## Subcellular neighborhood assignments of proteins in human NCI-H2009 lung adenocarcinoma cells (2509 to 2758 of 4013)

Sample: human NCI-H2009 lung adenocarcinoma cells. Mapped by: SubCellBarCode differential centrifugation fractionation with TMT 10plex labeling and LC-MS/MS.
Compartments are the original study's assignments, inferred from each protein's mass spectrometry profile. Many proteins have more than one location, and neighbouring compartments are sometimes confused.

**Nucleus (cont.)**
* KLHL7 Kelch-like protein 7 [Q8IXQ5]
* KLK6 Kallikrein-6 [Q92876]
* KMT2A Histone-lysine N-methyltransferase 2A [Q03164]
* KMT2C Histone-lysine N-methyltransferase 2C [Q8NEZ4]
* KMT2D Histone-lysine N-methyltransferase 2D [O14686]
* KMT2E Inactive histone-lysine N-methyltransferase 2E [Q8IZD2]
* KMT5A N-lysine methyltransferase KMT5A [Q9NQR1]
* KMT5B Histone-lysine N-methyltransferase KMT5B [Q4FZB7]
* KNG1 Kininogen-1 [P01042] — UniProt's location: secreted and extracellular space
* KNL1 Outer kinetochore KNL1 complex subunit KNL1 [Q8NG31]
* KNOP1 Lysine-rich nucleolar protein 1 [Q1ED39]
* KRCC1 Lysine-rich coiled-coil protein 1 [Q9NPI7]
* KRI1 Protein KRI1 homolog [Q8N9T8]
* KRR1 KRR1 small subunit processome component homolog [Q13601]
* L1CAM Neural cell adhesion molecule L1 [P32004] — UniProt's location: cell membrane and cell projection
* L3MBTL2 Lethal(3)malignant brain tumor-like protein 2 [Q969R5]
* L3MBTL3 Lethal(3)malignant brain tumor-like protein 3 [Q96JM7]
* L3MBTL4 Lethal(3)malignant brain tumor-like protein 4 [Q8NA19]
* LAD1 Ladinin-1 [O00515] — UniProt's location: secreted and extracellular space
* LARP1 La-related protein 1 [Q6PKG0] — UniProt's location: cytoplasm and cytoplasmic granule
* LARP1B La-related protein 1B [Q659C4]
* LARP4B La-related protein 4B [Q92615] — UniProt's location: cytoplasm and cytosol
* LAS1L Ribosomal biogenesis protein LAS1L [Q9Y4W2]
* LAT2 Linker for activation of T-cells family member 2 [Q9GZY6] — UniProt's location: cell membrane
* LBP Lipopolysaccharide-binding protein [P18428] — UniProt's location: secreted and cytoplasmic granule membrane
* LCA5 Lebercilin [Q86VQ0] — UniProt's location: cytoplasm and cytoskeleton
* LCOR Ligand-dependent corepressor [Q96JN0]
* LCORL Ligand-dependent nuclear receptor corepressor-like protein [Q8N3X6]
* LDB1 LIM domain-binding protein 1 [Q86U70]
* LDHD Probable D-lactate dehydrogenase, mitochondrial [Q86WU2] — UniProt's location: mitochondrion
* LEMD3 Inner nuclear membrane protein Man1 [Q9Y2U8]
* LENG1 Leukocyte receptor cluster member 1 [Q96BZ8]
* LENG8 Leukocyte receptor cluster member 8 [Q96PV6]
* LEO1 RNA polymerase-associated protein LEO1 [Q8WVC0]
* LGALS9 Galectin-9 [O00182]
* LGMN Legumain [Q99538] — UniProt's location: lysosome
* LHX1 LIM/homeobox protein Lhx1 [P48742]
* LIAS Lipoyl synthase, mitochondrial [O43766] — UniProt's location: mitochondrion
* LIG1 DNA ligase 1 [P18858]
* LIG3 DNA ligase 3 [P49916]
* LIG4 DNA ligase 4 [P49917]
* LIMCH1 LIM and calponin homology domains-containing protein 1 [Q9UPQ0] — UniProt's location: cytoplasm and cytoskeleton
* LIN28B Protein lin-28 homolog B [Q6ZN17]
* LIN37 Protein lin-37 homolog [Q96GY3]
* LIN52 Protein lin-52 homolog [Q52LA3]
* LIN54 Protein lin-54 homolog [Q6MZP7]
* LIN9 Protein lin-9 homolog [Q5TKA1]
* LIPA Lysosomal acid lipase/cholesteryl ester hydrolase [P38571] — UniProt's location: lysosome
* LMNB1 Lamin-B1 [P20700]
* LMNB2 Lamin-B2 [Q03252]
* LNX1 E3 ubiquitin-protein ligase LNX [Q8TBB1] — UniProt's location: cytoplasm
* LONRF3 LON peptidase N-terminal domain and RING finger protein 3 [Q496Y0]
* LRIF1 Ligand-dependent nuclear receptor-interacting factor 1 [Q5T3J3]
* LRPAP1 Alpha-2-macroglobulin receptor-associated protein [P30533] — UniProt's location: rough endoplasmic reticulum lumen and endoplasmic reticulum
* LRR1 Leucine-rich repeat protein 1 [Q96L50]
* LRRC41 Leucine-rich repeat-containing protein 41 [Q15345]
* LRRC42 Leucine-rich repeat-containing protein 42 [Q9Y546]
* LRWD1 Leucine-rich repeat and WD repeat-containing protein 1 [Q9UFC0]
* LSM14B Protein LSM14 homolog B [Q9BX40] — UniProt's location: cytoplasm and cytoplasmic ribonucleoprotein granule
* LSM2 U6 snRNA-associated Sm-like protein LSm2 [Q9Y333]
* LSM3 U6 snRNA-associated Sm-like protein LSm3 [P62310]
* LSM4 U6 snRNA-associated Sm-like protein LSm4 [Q9Y4Z0]
* LSM6 U6 snRNA-associated Sm-like protein LSm6 [P62312]
* LSM7 U6 snRNA-associated Sm-like protein LSm7 [Q9UK45]
* LTBP2 Latent-transforming growth factor beta-binding protein 2 [Q14767] — UniProt's location: secreted and extracellular space
* LTBP3 Latent-transforming growth factor beta-binding protein 3 [Q9NS15] — UniProt's location: secreted and extracellular space
* LUC7L Putative RNA-binding protein Luc7-like 1 [Q9NQ29]
* LUC7L2 Putative RNA-binding protein Luc7-like 2 [Q9Y383]
* LUC7L3 Luc7-like protein 3 [O95232]
* LUZP1 Leucine zipper protein 1 [Q86V48]
* LY96 Lymphocyte antigen 96 [Q9Y6Y9] — UniProt's location: secreted and extracellular space
* LYAR Cell growth-regulating nucleolar protein [Q9NX58]
* MAD1L1 Mitotic spindle assembly checkpoint protein MAD1 [Q9Y6D9]
* MAD2L1BP MAD2L1-binding protein [Q15013]
* MAGEF1 Melanoma-associated antigen F1 [Q9HAY2]
* MAK16 Protein MAK16 homolog [Q9BXY0]
* MAML1 Mastermind-like protein 1 [Q92585]
* MAML2 Mastermind-like protein 2 [Q8IZL2]
* MAML3 Mastermind-like protein 3 [Q96JK9]
* MAMLD1 Mastermind-like domain-containing protein 1 [Q13495]
* MAN2B1 Lysosomal alpha-mannosidase [O00754] — UniProt's location: lysosome
* MAN2B2 Epididymis-specific alpha-mannosidase [Q9Y2E5] — UniProt's location: secreted
* MANBA Beta-mannosidase [O00462] — UniProt's location: lysosome
* MANF Mesencephalic astrocyte-derived neurotrophic factor [P55145] — UniProt's location: secreted and endoplasmic reticulum
* MAP7D3 MAP7 domain-containing protein 3 [Q8IWC1] — UniProt's location: cytoplasm and cytoskeleton
* MAP9 Microtubule-associated protein 9 [Q49MG5] — UniProt's location: cytoplasm and cytoskeleton
* MAPK8IP1 C-Jun-amino-terminal kinase-interacting protein 1 [Q9UQF2]
* MASTL Serine/threonine-protein kinase greatwall [Q96GX5]
* MATN3 Matrilin-3 [O15232] — UniProt's location: secreted
* MATR3 Matrin-3 [P43243]
* MAU2 MAU2 chromatid cohesion factor homolog [Q9Y6X3]
* MAX Protein max [P61244]
* MAZ Myc-associated zinc finger protein [P56270]
* MBD1 Methyl-CpG-binding domain protein 1 [Q9UIS9]
* MBD2 Methyl-CpG-binding domain protein 2 [Q9UBB5]
* MBD4 Methyl-CpG-binding domain protein 4 [O95243]
* MBD6 Methyl-CpG-binding domain protein 6 [Q96DN6]
* MBIP MAP3K12-binding inhibitory protein 1 [Q9NS73]
* MBNL1 Muscleblind-like protein 1 [Q9NR56]
* MBTD1 MBT domain-containing protein 1 [Q05BQ5]
* MCM10 Protein MCM10 homolog [Q7L590]
* MCM2 DNA replication licensing factor MCM2 [P49736]
* MCM3 DNA replication licensing factor MCM3 [P25205]
* MCM4 DNA replication licensing factor MCM4 [P33991]
* MCM5 DNA replication licensing factor MCM5 [P33992]
* MCM6 DNA replication licensing factor MCM6 [Q14566]
* MCM7 DNA replication licensing factor MCM7 [P33993]
* MCM9 DNA helicase MCM9 [Q9NXL9]
* MCMBP Mini-chromosome maintenance complex-binding protein [Q9BTE3]
* MCRS1 Microspherule protein 1 [Q96EZ8]
* MDM2 E3 ubiquitin-protein ligase Mdm2 [Q00987]
* MDN1 Midasin [Q9NU22]
* ME2 NAD-dependent malic enzyme, mitochondrial [P23368] — UniProt's location: mitochondrion
* ME3 NADP-dependent malic enzyme, mitochondrial [Q16798] — UniProt's location: mitochondrion
* MEAF6 Chromatin modification-related protein MEAF6 [Q9HAF1]
* MECOM Histone-lysine N-methyltransferase MECOM [Q03112]
* MECP2 Methyl-CpG-binding protein 2 [P51608]
* MED1 Mediator of RNA polymerase II transcription subunit 1 [Q15648]
* MED10 Mediator of RNA polymerase II transcription subunit 10 [Q9BTT4]
* MED12 Mediator of RNA polymerase II transcription subunit 12 [Q93074]
* MED13 Mediator of RNA polymerase II transcription subunit 13 [Q9UHV7]
* MED13L Mediator of RNA polymerase II transcription subunit 13-like [Q71F56]
* MED14 Mediator of RNA polymerase II transcription subunit 14 [O60244]
* MED15 Mediator of RNA polymerase II transcription subunit 15 [Q96RN5]
* MED16 Mediator of RNA polymerase II transcription subunit 16 [Q9Y2X0]
* MED19 Mediator of RNA polymerase II transcription subunit 19 [A0JLT2]
* MED21 Mediator of RNA polymerase II transcription subunit 21 [Q13503]
* MED22 Mediator of RNA polymerase II transcription subunit 22 [Q15528]
* MED23 Mediator of RNA polymerase II transcription subunit 23 [Q9ULK4]
* MED24 Mediator of RNA polymerase II transcription subunit 24 [O75448]
* MED25 Mediator of RNA polymerase II transcription subunit 25 [Q71SY5]
* MED27 Mediator of RNA polymerase II transcription subunit 27 [Q6P2C8]
* MED29 Mediator of RNA polymerase II transcription subunit 29 [Q9NX70]
* MED30 Mediator of RNA polymerase II transcription subunit 30 [Q96HR3]
* MED31 Mediator of RNA polymerase II transcription subunit 31 [Q9Y3C7]
* MED4 Mediator of RNA polymerase II transcription subunit 4 [Q9NPJ6]
* MED6 Mediator of RNA polymerase II transcription subunit 6 [O75586]
* MED7 Mediator of RNA polymerase II transcription subunit 7 [O43513]
* MED8 Mediator of RNA polymerase II transcription subunit 8 [Q96G25]
* MED9 Mediator of RNA polymerase II transcription subunit 9 [Q9NWA0]
* MEF2A Myocyte-specific enhancer factor 2A [Q02078]
* MEF2D Myocyte-specific enhancer factor 2D [Q14814]
* MEIS1 Homeobox protein Meis1 [O00470]
* MEIS2 Homeobox protein Meis2 [O14770]
* MEN1 Menin [O00255]
* MESD LRP chaperone MESD [Q14696] — UniProt's location: endoplasmic reticulum
* METTL1 tRNA (guanine-N(7)-)-methyltransferase [Q9UBP6]
* METTL14 N(6)-adenosine-methyltransferase non-catalytic subunit METTL14 [Q9HCE5]
* METTL16 RNA N(6)-adenosine-methyltransferase METTL16 [Q86W50]
* METTL18 Histidine protein methyltransferase 1 homolog [O95568]
* METTL3 N(6)-adenosine-methyltransferase catalytic subunit METTL3 [Q86U44]
* METTL4 N(6)-adenine-specific methyltransferase METTL4 [Q8N3J2]
* MFAP1 Microfibrillar-associated protein 1 [P55081]
* MGA MAX gene-associated protein [Q8IWI9]
* MIER1 Mesoderm induction early response protein 1 [Q8N108]
* MIER3 Mesoderm induction early response protein 3 [Q7Z3K6]
* MINPP1 Multiple inositol polyphosphate phosphatase 1 [Q9UNW1] — UniProt's location: endoplasmic reticulum and secreted
* MIS12 Protein MIS12 homolog [Q9H081]
* MIS18BP1 Mis18-binding protein 1 [Q6P0N0]
* MKI67 Proliferation marker protein Ki-67 [P46013]
* MKRN1 E3 ubiquitin-protein ligase makorin-1 [Q9UHC7]
* MLH1 DNA mismatch repair protein Mlh1 [P40692]
* MLH3 DNA mismatch repair protein Mlh3 [Q9UHC1]
* MLLT1 Protein ENL [Q03111]
* MLLT3 Protein AF-9 [P42568]
* MLYCD Malonyl-CoA decarboxylase, mitochondrial [O95822] — UniProt's location: cytoplasm and mitochondrion
* MMS22L Protein MMS22-like [Q6ZRQ5]
* MNAT1 CDK-activating kinase assembly factor MAT1 [P51948]
* MND1 Meiotic nuclear division protein 1 homolog [Q9BWT6]
* MNT Max-binding protein MNT [Q99583]
* MORC2 ATPase MORC2 [Q9Y6X9]
* MORC3 MORC family CW-type zinc finger protein 3 [Q14149]
* MORC4 MORC family CW-type zinc finger protein 4 [Q8TE76]
* MORF4L1 Mortality factor 4-like protein 1 [Q9UBU8]
* MORF4L2 Mortality factor 4-like protein 2 [Q15014]
* MOV10 Helicase MOV-10 [Q9HCE1]
* MPHOSPH10 U3 small nucleolar ribonucleoprotein protein MPP10 [O00566]
* MPHOSPH6 M-phase phosphoprotein 6 [Q99547]
* MPHOSPH8 M-phase phosphoprotein 8 [Q99549]
* MPLKIP M-phase-specific PLK1-interacting protein [Q8TAP9]
* MRE11 Double-strand break repair protein MRE11 [P49959]
* MRFAP1 MORF4 family-associated protein 1 [Q9Y605]
* MRGBP MRG/MORF4L-binding protein [Q9NV56]
* MRNIP MRN complex-interacting protein [Q6NTE8]
* MRTO4 mRNA turnover protein 4 homolog [Q9UKD2]
* MSANTD2 Myb/SANT-like DNA-binding domain-containing protein 2 [Q6P1R3]
* MSANTD3 Myb/SANT-like DNA-binding domain-containing protein 3 [Q96H12]
* MSANTD4 Myb/SANT-like DNA-binding domain-containing protein 4 [Q8NCY6]
* MSH2 DNA mismatch repair protein Msh2 [P43246]
* MSH3 DNA mismatch repair protein Msh3 [P20585]
* MSH6 DNA mismatch repair protein Msh6 [P52701]
* MSI2 RNA-binding protein Musashi homolog 2 [Q96DH6] — UniProt's location: cytoplasm
* MSL1 Male-specific lethal 1 homolog [Q68DK7]
* MSL2 E3 ubiquitin-protein ligase MSL2 [Q9HCI7]
* MSL3 MSL complex subunit 3 [Q8N5Y2]
* MTA3 Metastasis-associated protein MTA3 [Q9BTC8]
* MTBP Mdm2-binding protein [Q96DY7]
* MTF2 Metal-response element-binding transcription factor 2 [Q9Y483]
* MTHFSD Methenyltetrahydrofolate synthase domain-containing protein [Q2M296]
* MUS81 Structure-specific endonuclease subunit MUS81 [Q96NY9]
* MUT Methylmalonyl-CoA mutase, mitochondrial [A0A024RD82]
* MUTYH Adenine DNA glycosylase [Q9UIF7]
* MVP Major vault protein [Q14764]
* MYBBP1A Myb-binding protein 1A [Q9BQG0]
* MYBL1 Myb-related protein A [P10243]
* MYBL2 Myb-related protein B [P10244]
* MYC Myc proto-oncogene protein [P01106]
* MYCBP2 E3 ubiquitin-protein ligase MYCBP2 [O75592]
* MYDGF Myeloid-derived growth factor [Q969H8] — UniProt's location: secreted and endoplasmic reticulum
* MYEF2 Myelin expression factor 2 [Q9P2K5]
* MYLK Myosin light chain kinase, smooth muscle [Q15746] — UniProt's location: cytoplasm and cell projection
* MYNN Myoneurin [Q9NPC7]
* MYOM3 Myomesin-3 [Q5VTT5] — UniProt's location: cytoplasm and myofibril
* MYSM1 Deubiquitinase MYSM1 [Q5VVJ2]
* MYT1L Myelin transcription factor 1-like protein [Q9UL68]
* N4BP2L2 NEDD4-binding protein 2-like 2 [Q92802]
* NAB1 NGFI-A-binding protein 1 [Q13506]
* NAB2 NGFI-A-binding protein 2 [Q15742]
* NABP1 SOSS complex subunit B2 [Q96AH0]
* NABP2 SOSS complex subunit B1 [Q9BQ15]
* NACC1 Nucleus accumbens-associated protein 1 [Q96RE7]
* NACC2 Nucleus accumbens-associated protein 2 [Q96BF6]
* NADK2 NAD kinase 2, mitochondrial [Q4G0N4] — UniProt's location: mitochondrion
* NAF1 H/ACA ribonucleoprotein complex non-core subunit NAF1 [Q96HR8]
* NAGA Alpha-N-acetylgalactosaminidase [P17050] — UniProt's location: lysosome
* NAGLU Alpha-N-acetylglucosaminidase [P54802] — UniProt's location: lysosome
* NAIF1 Nuclear apoptosis-inducing factor 1 [Q69YI7]
* NARS2 Asparaginyl-tRNA synthetase [Q96I59] — UniProt's location: mitochondrion
* NASP Nuclear autoantigenic sperm protein [P49321]
* NAT10 RNA cytidine acetyltransferase [Q9H0A0]
* NBN Nibrin [O60934]
* NCAPD3 Condensin-2 complex subunit D3 [P42695]
* NCAPG2 Condensin-2 complex subunit G2 [Q86XI2]
* NCAPH2 Condensin-2 complex subunit H2 [Q6IBW4]
* NCBP2 Nuclear cap-binding protein subunit 2 [P52298]
* NCBP3 Nuclear cap-binding protein subunit 3 [Q53F19]
* NCL Nucleolin [P19338]
* NCOA1 Nuclear receptor coactivator 1 [Q15788]
* NCOA2 Nuclear receptor coactivator 2 [Q15596]
* NCOA3 Nuclear receptor coactivator 3 [Q9Y6Q9]
* NCOA5 Nuclear receptor coactivator 5 [Q9HCD5]
* NCOA6 Nuclear receptor coactivator 6 [Q14686]
* NCOR1 Nuclear receptor corepressor 1 [O75376]
* NCOR2 Nuclear receptor corepressor 2 [Q9Y618]
* NDUFAF5 Arginine-hydroxylase NDUFAF5, mitochondrial [Q5TEU4] — UniProt's location: mitochondrion
* NEIL1 Endonuclease 8-like 1 [Q96FI4]
* NELFA Negative elongation factor A [Q9H3P2]
* NELFB Negative elongation factor B [Q8WX92]
* NELFCD Negative elongation factor C/D [Q8IXH7]
* NELFE Negative elongation factor E [P18615]